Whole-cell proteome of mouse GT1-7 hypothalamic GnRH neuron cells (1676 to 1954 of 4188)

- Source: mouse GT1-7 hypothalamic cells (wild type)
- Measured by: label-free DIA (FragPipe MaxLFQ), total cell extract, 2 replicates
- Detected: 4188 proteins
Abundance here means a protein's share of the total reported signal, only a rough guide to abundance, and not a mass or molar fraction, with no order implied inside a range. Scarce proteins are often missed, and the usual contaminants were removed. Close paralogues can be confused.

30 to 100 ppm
- Aladin (Aaas) [P58742]
- Multidrug resistance-associated protein 1 (Abcc1) [O35379]
- Isobutyryl-CoA dehydrogenase, mitochondrial (Acad8) [Q9D7B6]
- Low molecular weight phosphotyrosine protein phosphatase (Acp1) [Q9D358]
- Medium-chain acyl-CoA ligase ACSF2, mitochondrial (Acsf2) [Q8VCW8]
- Mitochondrial inner membrane m-AAA protease component AFG3L1 (Afg3l1) [Q920A7]
- 1-acyl-sn-glycerol-3-phosphate acyltransferase delta (Agpat4) [Q8K4X7]
- GTP:AMP phosphotransferase AK3, mitochondrial (Ak3) [Q9WTP7]
- Aflatoxin B1 aldehyde reductase member 2 (Akr7a2) [Q8CG76]
- Aldehyde dehydrogenase family 3 member A2 (Aldh3a2) [P47740]
- Annexin A6 (Anxa6) [P14824]
- AP-3 complex subunit delta-1 (Ap3d1) [O54774]
- Amyloid-beta precursor protein (App) [P12023]
- ADP-ribosylation factor GTPase-activating protein 3 (Arfgap3) [Q9D8S3]
- Rho guanine nucleotide exchange factor 7 (Arhgef7) [Q9ES28]
- Armadillo repeat-containing protein 10 (Armc10) [Q9D0L7]
- Armadillo repeat-containing X-linked protein 3 (Armcx3) [Q8BHS6]
- Arylsulfatase A (Arsa) [P50428]
- Splicing regulator ARVCF (Arvcf) [P98203]
- Sodium/potassium-transporting ATPase subunit alpha-3 (Atp1a3) [Q6PIC6]
- BolA-like protein 1 (Bola1) [Q9D8S9]
- Transcription factor BTF3 homolog 4 (Btf3l4) [Q9CQH7]
- Bystin (Bysl) [O54825]
- eIF5-mimic protein 2 (Bzw1) [Q9CQC6]
- Calpain-6 (Capn6) [O35646]
- Calcium-regulated heat stable protein 1 (Carhsp1) [Q9CR86]
- Coiled-coil domain-containing protein 124 (Ccdc124) [Q9D8X2]
- CD44 antigen (Cd44) [P15379]
- Pre-mRNA-processing factor 17 (Cdc40) [Q9DC48]
- CDP-diacylglycerol--inositol 3-phosphatidyltransferase (Cdipt) [Q8VDP6]
- Cyclin-dependent kinase 4 inhibitor C (Cdkn2c) [Q60772]
- Centromere protein V (Cenpv) [Q9CXS4]
- Cingulin (Cgn) [P59242]
- Chromodomain-helicase-DNA-binding protein 1 (Chd1) [P40201]
- Anamorsin (Ciapin1) [Q8WTY4]
- H(+)/Cl(-) exchange transporter 7 (Clcn7) [O70496]
- Cytosolic non-specific dipeptidase (Cndp2) [Q9D1A2]
- Cytochrome c oxidase assembly factor 6 homolog (Coa6) [Q8BGD8]
- Cytochrome c oxidase assembly factor 7 (Coa7) [Q921H9]
- Collagen alpha-1(IV) chain (Col4a1) [P02463]
- Coatomer subunit epsilon (Cope) [O89079]
- COP9 signalosome complex subunit 5 (Cops5) [O35864]
- COP9 signalosome complex subunit 8 (Cops8) [Q8VBV7]
- Coronin-7 (Coro7) [Q9D2V7]
- Heme A synthase COX15 (Cox15) [Q8BJ03]
- Copine-3 (Cpne3) [Q8BT60]
- Cleavage and polyadenylation specificity factor subunit 7 (Cpsf7) [Q8BTV2]
- Casein kinase II subunit alpha' (Csnk2a2) [O54833]
- Cleavage stimulation factor subunit 3 (Cstf3) [Q99LI7]
- CTP synthase 2 (Ctps2) [P70303]
- Cullin-4B (Cul4b) [A2A432]
- ATP-dependent RNA helicase DDX42 (Ddx42) [Q810A7]
- Dehydrogenase/reductase SDR family member 7 (Dhrs7) [Q9CXR1]
- DnaJ homolog subfamily C member 11 (Dnajc11) [Q5U458]
- Dynamin-2 (Dnm2) [P39054]
- DNA (cytosine-5)-methyltransferase 3A (Dnmt3a) [O88508]
- Dolichol-phosphate mannosyltransferase subunit 1 (Dpm1) [O70152]
- Probable rRNA-processing protein EBP2 (Ebna1bp2) [Q9D903]
- Enoyl-CoA delta isomerase 2 (Eci2) [Q9WUR2]
- Histone-lysine N-methyltransferase EHMT1 (Ehmt1) [Q5DW34]
- Eukaryotic translation initiation factor 5B (Eif5b) [Q05D44]
- Engulfment and cell motility protein 2 (Elmo2) [Q8BHL5]
- ER membrane protein complex subunit 6 (Emc6) [Q9CQW0]
- Ribosomal RNA small subunit methyltransferase NEP1 (Emg1) [O35130]
- Protein enabled homolog (Enah) [Q03173]
- Band 4.1-like protein 1 (Epb41l1) [Q9Z2H5]
- Endoplasmic reticulum-Golgi intermediate compartment protein 3 (Ergic3) [Q9CQE7]
- Extended synaptotagmin-2 (Esyt2) [Q3TZZ7]
- Eukaryotic peptide chain release factor subunit 1 (Etf1) [Q8BWY3]
- Exocyst complex component 4 (Exoc4) [O35382]
- FAS-associated factor 2 (Faf2) [Q3TDN2]
- Oxaloacetate tautomerase FAHD1, mitochondrial (Fahd1) [Q8R0F8]
- Constitutive coactivator of PPAR-gamma-like protein 1 (FAM120A) [Q6A0A9]
- Fatty acyl-CoA reductase 1 (Far1) [Q922J9]
- Phenylalanine--tRNA ligase beta subunit (Farsb) [Q9WUA2]
- Filamin-binding LIM protein 1 (Fblim1) [Q71FD7]
- IgG receptor FcRn large subunit p51 (Fcgrt) [Q61559]
- Fragile X messenger ribonucleoprotein 1 (Fmr1) [P35922]
- Fibronectin type III domain-containing protein 3B (Fndc3b) [Q6NWW9]
- RNA-binding protein FXR2 (Fxr2) [Q9WVR4]
- UAP56-interacting factor (Fyttd1) [Q91Z49]
- Frizzled-2 (Fzd2) [Q9JIP6]
- Glutaryl-CoA dehydrogenase, mitochondrial (Gcdh) [Q60759]
- FAD-linked sulfhydryl oxidase ALR (Gfer) [P56213]
- Beta-galactosidase (Glb1) [P23780]
- Lactoylglutathione lyase (Glo1) [Q9CPU0]
- Glutaredoxin-3 (Glrx3) [Q9CQM9]
- Guanine nucleotide-binding protein subunit alpha-13 (Gna13) [P27601]
- Guanine nucleotide-binding protein G(i) subunit alpha-3 (Gnai3) [Q9DC51]
- Guanine nucleotide-binding protein G(o) subunit alpha (Gnao1) [P18872]
- Guanine nucleotide-binding protein G(s) subunit alpha isoforms short (Gnas) [P63094]
- Golgin subfamily A member 2 (Golga2) [Q921M4]
- Vesicle transport protein GOT1B (Golt1b) [Q9CR60]
- Golgi reassembly-stacking protein 2 (Gorasp2) [Q99JX3]
- Golgi SNAP receptor complex member 1 (Gosr1) [O88630]
- GPI-anchor transamidase component GPAA1 (Gpaa1) [Q9WTK3]
- Alanine aminotransferase 2 (Gpt2) [Q8BGT5]
- Glycogen synthase kinase-3 beta (Gsk3b) [Q9WV60]
- GDH/6PGL endoplasmic bifunctional protein (H6pd) [Q8CFX1]
- Hexokinase-2 (Hk2) [O08528]
- Heparan sulfate 2-O-sulfotransferase 1 (Hs2st1) [Q8R3H7]
- Heat shock 70 kDa protein 13 (Hspa13) [Q8BM72]
- Protein HTATIP2 (Htatip2) [Q9Z2G9]
- 17S U2 SnRNP complex component HTATSF1 (Htatsf1) [Q8BGC0]
- E3 ubiquitin-protein ligase HUWE1 (Huwe1) [Q7TMY8]
- Isoleucine--tRNA ligase, cytoplasmic (Iars1) [Q8BU30]
- Protein jagged-1 (Jag1) [Q9QXX0]
- Kinesin-like protein KIF23 (Kif23) [E9Q5G3]
- Kinesin-like protein KIF2A (Kif2a) [P28740]
- Chromosome-associated kinesin KIF4 (Kif4) [P33174]
- Kinesin-like protein KIFC1 (Kifc1) [Q9QWT9]
- Importin subunit alpha-1 (Kpna2) [P52293]
- Importin subunit alpha-4 (Kpna3) [O35344]
- Importin subunit alpha-7 (Kpna6) [O35345]
- Volume-regulated anion channel subunit LRRC8C (Lrrc8c) [Q8R502]
- Leukotriene A-4 hydrolase (Lta4h) [P24527]
- Dual specificity mitogen-activated protein kinase kinase 1 (Map2k1) [P31938]
- Mitogen-activated protein kinase kinase kinase 4 (Map3k4) [O08648]
- Mediator of DNA damage checkpoint protein 1 (Mdc1) [Q5PSV9]
- Enoyl-[acyl-carrier-protein] reductase, mitochondrial (Mecr) [Q9DCS3]
- Methionine aminopeptidase 1 (Metap1) [Q8BP48]
- [F-actin]-monooxygenase MICAL1 (Mical1) [Q8VDP3]
- Calcium uptake protein 2, mitochondrial (Micu2) [Q8CD10]
- Putative helicase MOV-10 (Mov10) [P23249]
- 3-mercaptopyruvate sulfurtransferase (Mpst) [Q99J99]
- Mitochondrial inner membrane protein Mpv17 (Mpv17) [P19258]
- Double-strand break repair protein MRE11 (Mre11) [Q61216]
- Large ribosomal subunit protein uL11m (Mrpl11) [Q9CQF0]
- Large ribosomal subunit protein bL21m (Mrpl21) [Q9D1N9]
- Large ribosomal subunit protein uL23m (Mrpl23) [O35972]
- Large ribosomal subunit protein uL24m (Mrpl24) [Q9CQ06]
- Large ribosomal subunit protein bL33m (Mrpl33) [Q9CQP0]
- Large ribosomal subunit protein mL39 (Mrpl39) [Q9JKF7]
- Large ribosomal subunit protein mL40 (Mrpl40) [Q9Z2Q5]
- Large ribosomal subunit protein mL45 (Mrpl45) [Q9D0Q7]
- Large ribosomal subunit protein uL29m (Mrpl47) [Q8K2Y7]
- Large ribosomal subunit protein mL49 (Mrpl49) [Q9CQ40]
- Large ribosomal subunit protein mL53 (Mrpl53) [Q9D1H8]
- Large ribosomal subunit protein mL62 (Mrpl58) [Q8R035]
- Small ribosomal subunit protein uS17m (Mrps17) [Q9CQE3]
- Large ribosomal subunit protein mL66 (Mrps18a) [Q99N85]
- Small ribosomal subunit protein bS21m (Mrps21) [P58059]
- Small ribosomal subunit protein mS27 (Mrps27) [Q8BK72]
- Small ribosomal subunit protein bS1m (Mrps28) [Q9CY16]
- Large ribosomal subunit protein mL65 (Mrps30) [Q9D0G0]
- Small ribosomal subunit protein mS33 (Mrps33) [Q9D2R8]
- Small ribosomal subunit protein mS34 (Mrps34) [Q9JIK9]
- Small ribosomal subunit protein uS5m (Mrps5) [Q99N87]
- DNA mismatch repair protein Msh2 (Msh2) [P43247]
- Metastasis-associated protein MTA1 (Mta1) [Q8K4B0]
- Cytochrome c oxidase subunit 1 (Mtco1) [P00397]
- Mitochondrial transcription rescue factor 1 (Mtres1) [Q9CQF4]
- MYG1 exonuclease (Myg1) [Q9JK81]
- Unconventional myosin-Va (Myo5a) [Q99104]
- N-alpha-acetyltransferase 15, NatA auxiliary subunit (Naa15) [Q80UM3]
- N-alpha-acetyltransferase 50 (Naa50) [Q6PGB6]
- Nucleosome assembly protein 1-like 4 (Nap1l4) [Q78ZA7]
- RNA cytidine acetyltransferase (Nat10) [Q8K224]
- Nuclear cap-binding protein subunit 2 (Ncbp2) [Q9CQ49]
- NADH dehydrogenase [ubiquinone] iron-sulfur protein 8, mitochondrial (Ndufs8) [Q8K3J1]
- LIM zinc-binding domain-containing Nebulette (Nebl) [Q9DC07]
- Neudesin (Nenf) [Q9CQ45]
- MKI67 FHA domain-interacting nucleolar phosphoprotein (Nifk) [Q91VE6]
- Protein NipSnap homolog 3B (Nipsnap3b) [Q9CQE1]
- Neurolysin, mitochondrial (Nln) [Q91YP2]
- Glycylpeptide N-tetradecanoyltransferase 1 (Nmt1) [O70310]
- Nucleolar protein 14 (Nop14) [Q8R3N1]
- Nurim (Nrm) [Q8VC65]
- Sterol-4-alpha-carboxylate 3-dehydrogenase, decarboxylating (Nsdhl) [Q9R1J0]
- Nuclear pore complex protein Nup107 (Nup107) [Q8BH74]
- Nuclear pore complex protein Nup85 (Nup85) [Q8R480]
- Obg-like ATPase 1 (Ola1) [Q9CZ30]
- Osteoclast-stimulating factor 1 (Ostf1) [Q62422]
- MLV-related proviral Env polyprotein (P10404)
- Platelet-activating factor acetylhydrolase IB subunit beta (Pafah1b1) [P63005]
- Platelet-activating factor acetylhydrolase IB subunit alpha2 (Pafah1b2) [Q61206]
- Mitochondrial import inner membrane translocase subunit TIM16 (Pam16) [Q9CQV1]
- Alpha-parvin (Parva) [Q9EPC1]
- Lymphokine-activated killer T-cell-originated protein kinase (Pbk) [Q9JJ78]
- Pterin-4-alpha-carbinolamine dehydratase 2 (Pcbd2) [Q9CZL5]
- Propionyl-CoA carboxylase beta chain, mitochondrial (Pccb) [Q99MN9]
- Procollagen C-endopeptidase enhancer 1 (Pcolce) [Q61398]
- Programmed cell death protein 6 (Pdcd6) [P12815]
- Phosducin-like protein 3 (Pdcl3) [Q8BVF2]
- Pyruvate dehydrogenase protein X component, mitochondrial (Pdhx) [Q8BKZ9]
- Sister chromatid cohesion protein PDS5 homolog A (Pds5a) [Q6A026]
- Pyridoxal kinase (Pdxk) [Q8K183]
- Peroxisomal membrane protein 11B (Pex11b) [Q9Z210]
- Prefoldin subunit 5 (Pfdn5) [Q9WU28]
- Prefoldin subunit 6 (Pfdn6) [Q03958]
- Phosphopentomutase (Pgm2) [Q7TSV4]
- Phosphatidylinositol-binding clathrin assembly protein (Picalm) [Q7M6Y3]
- GPI-anchor transamidase (Pigk) [Q9CXY9]
- GPI-anchor transamidase component PIGT (Pigt) [Q8BXQ2]
- Polycystin-2 (Pkd2) [O35245]
- Perilipin-3 (Plin3) [Q9DBG5]
- Plastin-3 (Pls3) [Q99K51]
- DNA polymerase delta subunit 2 (Pold2) [O35654]
- DNA-directed RNA polymerase II subunit RPB1 (Polr2a) [P08775]
- Peptidyl-prolyl cis-trans isomerase C (Ppic) [P30412]
- Peptidyl-prolyl cis-trans isomerase F, mitochondrial (Ppif) [Q99KR7]
- Peptidyl-prolyl cis-trans isomerase H (Ppih) [Q9D868]
- Phostensin (Ppp1r18) [Q8BQ30]
- Protein phosphatase inhibitor 2 (Ppp1r2) [Q9DCL8]
- Serine/threonine-protein phosphatase 4 regulatory subunit 2 (Ppp4r2) [Q0VGB7]
- cAMP-dependent protein kinase type II-beta regulatory subunit (Prkar2b) [P31324]
- U4/U6 small nuclear ribonucleoprotein Prp31 (Prpf31) [Q8CCF0]
- Pre-mRNA-splicing factor 38A (Prpf38a) [Q4FK66]
- 26S proteasome non-ATPase regulatory subunit 5 (Psmd5) [Q8BJY1]
- Polypyrimidine tract-binding protein 3 (Ptbp3) [Q8BHD7]
- Prostaglandin E synthase 2 (Ptges2) [Q8BWM0]
- Prostaglandin F2 receptor negative regulator (Ptgfrn) [Q9WV91]
- Receptor-type tyrosine-protein phosphatase F (Ptprf) [A2A8L5]
- Transcriptional activator protein Pur-alpha (Pura) [P42669]
- Pyrroline-5-carboxylate reductase 1, mitochondrial (Pycr1) [Q922W5]
- Glutamine--tRNA ligase (Qars1) [Q8BML9]
- Sulfhydryl oxidase 2 (Qsox2) [Q3TMX7]
- Ras-related protein Rab-13 (Rab13) [Q9DD03]
- Rac GTPase-activating protein 1 (Racgap1) [Q9WVM1]
- Mitochondrial Rho GTPase 1 (Rhot1) [Q8BG51]
- Mitochondrial Rho GTPase 2 (Rhot2) [Q8JZN7]
- Homeobox protein Rhox5 (Rhox5) [P52651]
- E3 ubiquitin-protein ligase RING2 (Rnf2) [Q9CQJ4]
- Lysine-specific demethylase 9 (Rsbn1) [Q80T69]
- Serine--tRNA ligase, mitochondrial (Sars2) [Q9JJL8]
- U4/U6.U5 tri-snRNP-associated protein 1 (Sart1) [Q9Z315]
- Splicing factor, arginine/serine-rich 19 (Scaf1) [Q5U4C3]
- SR-related and CTD-associated factor 4 (Scaf4) [Q7TSH6]
- Protein sidekick-1 (Sdk1) [Q3UH53]
- Endophilin-A2 (Sh3gl1) [Q62419]
- Mitochondrial dicarboxylate carrier (Slc25a10) [Q9QZD8]
- Zinc transporter SLC39A7 (Slc39a7) [Q31125]
- Choline transporter-like protein 2 (Slc44a2) [Q8BY89]
- Structural maintenance of chromosomes protein 4 (Smc4) [Q8CG47]
- Survival of motor neuron-related-splicing factor 30 (Smndc1) [Q8BGT7]
- Sorting nexin-2 (Snx2) [Q9CWK8]
- Sorting nexin-27 (Snx27) [Q3UHD6]
- Sorting nexin-4 (Snx4) [Q91YJ2]
- Spermidine synthase (Srm) [Q64674]
- Signal recognition particle 14 kDa protein (Srp14) [P16254]
- Signal recognition particle 9 kDa protein (Srp9) [P49962]
- Signal recognition particle receptor subunit alpha (Srpra) [Q9DBG7]
- Serine/arginine repetitive matrix protein 1 (Srrm1) [Q52KI8]
- Serine/arginine-rich splicing factor 4 (Srsf4) [Q8VE97]
- Cohesin subunit SA-2 (Stag2) [O35638]
- Metalloreductase STEAP3 (Steap3) [Q8CI59]
- Serine/threonine-protein kinase 3 (Stk3) [Q9JI10]
- Steryl-sulfatase (Sts) [P50427]
- Syntaxin-binding protein 3 (Stxbp3) [Q60770]
- Activated RNA polymerase II transcriptional coactivator p15 (Sub1) [P11031]
- Surfeit locus protein 6 (Surf6) [P70279]
- Synapse-associated protein 1 (Syap1) [Q9D5V6]
- Transcription elongation factor A protein 1 (Tcea1) [P10711]
- THO complex subunit 6 homolog (Thoc6) [Q5U4D9]
- TM2 domain-containing protein 2 (Tm2d2) [Q8R0I4]
- Translation machinery-associated protein 7 (Tma7) [Q8K003]
- Putative divalent cation/proton antiporter TMEM165 (Tmem165) [P52875]
- Target of Myb1 membrane trafficking protein (Tom1) [O88746]
- Mitochondrial import receptor subunit TOM6 homolog (Tomm6) [Q9CQN3]
- TP53-binding protein 1 (Tp53bp1) [P70399]
- Trophoblast glycoprotein (Tpbg) [Q9Z0L0]
- Tumor protein D52 (Tpd52) [Q62393]
- tRNA (uracil-5-)-methyltransferase homolog A (Trmt2a) [Q8BNV1]
- Tetraspanin-7 (Tspan7) [Q62283]
- Twisted gastrulation protein homolog 1 (Twsg1) [Q9EP52]
- Ubiquitin-associated protein 2-like (Ubap2l) [Q80X50]
- Ubiquitin conjugation factor E4 A (Ube4a) [E9Q735]
- UBX domain-containing protein 4 (Ubxn4) [Q8VCH8]
- Ubiquitin carboxyl-terminal hydrolase isozyme L5 (Uchl5) [Q9WUP7]
- Ubiquitin recognition factor in ER-associated degradation protein 1 (Ufd1) [P70362]
- Ubiquitin carboxyl-terminal hydrolase 20 (Usp20) [Q8C6M1]
- Ubiquitin carboxyl-terminal hydrolase 39 (Usp39) [Q3TIX9]
- Ubiquitin carboxyl-terminal hydrolase 9X (Usp9x) [P70398]
- U3 small nucleolar RNA-associated protein 18 homolog (Utp18) [Q5SSI6]
- Vacuolar protein sorting-associated protein VTA1 homolog (Vta1) [Q9CR26]
- ATP-dependent zinc metalloprotease YME1L1 (Yme1l1) [O88967]
- Zinc finger and BTB domain-containing protein 20 (Zbtb20) [Q8K0L9]
- Zinc finger CCCH domain-containing protein 11A (Zc3h11a) [Q6NZF1]
- Zinc finger protein 22 (Znf22) [Q9ERU3]